# Fludarabine versus vehicle in fludarabine-sensitive human HG-3 CLL cells (model 2 culture)

Fludarabine, the backbone of FCR chemoimmunotherapy for chronic lymphocytic leukaemia, is a nucleoside analogue that blocks dNTP synthesis and DNA replication. Sensitive HG-3 cells were given 2.8 µM fludarabine or DMSO vehicle for 24 hours and their whole-cell proteomes compared.

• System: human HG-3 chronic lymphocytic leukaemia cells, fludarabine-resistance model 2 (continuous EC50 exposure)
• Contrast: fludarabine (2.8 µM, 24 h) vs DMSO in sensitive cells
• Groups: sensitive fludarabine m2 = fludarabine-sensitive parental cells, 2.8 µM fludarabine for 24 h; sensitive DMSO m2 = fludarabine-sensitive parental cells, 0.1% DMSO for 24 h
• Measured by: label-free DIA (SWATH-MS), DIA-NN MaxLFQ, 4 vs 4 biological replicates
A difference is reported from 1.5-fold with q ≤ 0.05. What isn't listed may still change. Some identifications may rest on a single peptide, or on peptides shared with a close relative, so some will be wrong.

Of 3623 proteins tested, 2 were higher and 1 lower in “sensitive fludarabine m2” than in “sensitive DMSO m2”.

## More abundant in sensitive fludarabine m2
TK1 [P04183]: 2.4x, 3/3 agree; RRM2 [P31350]: 1.8x, 4/4 agree.

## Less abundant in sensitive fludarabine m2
NUCKS1 [Q9H1E3]: 1.8x, 4/4 agree.

Thymidine kinase 1 and ribonucleotide reductase subunit M2, both S-phase enzymes that supply deoxynucleotides, increase, consistent with replication stress from the drug. NUCKS1, a chromatin-associated nuclear protein, decreases.